**Amuc_0452, DEAD/DEAH box helicase domain protein in Akkermansia muciniphila**

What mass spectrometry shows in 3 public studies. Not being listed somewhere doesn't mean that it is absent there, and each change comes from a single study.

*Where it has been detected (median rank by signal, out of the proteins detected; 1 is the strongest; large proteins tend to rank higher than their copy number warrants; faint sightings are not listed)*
- cultured cells	rank 190 of 1100 (2 studies, 140 to 230)

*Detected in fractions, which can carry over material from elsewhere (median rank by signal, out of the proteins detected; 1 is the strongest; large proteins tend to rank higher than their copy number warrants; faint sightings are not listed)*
- cultured cells, extracellular vesicles	rank 290 of 1200 (1 study)

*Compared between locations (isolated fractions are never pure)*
- extracellular vesicles vs EV-free supernatant [secreted fractions of Akkermansia muciniphila culture medium]: 6.8x higher (n=3)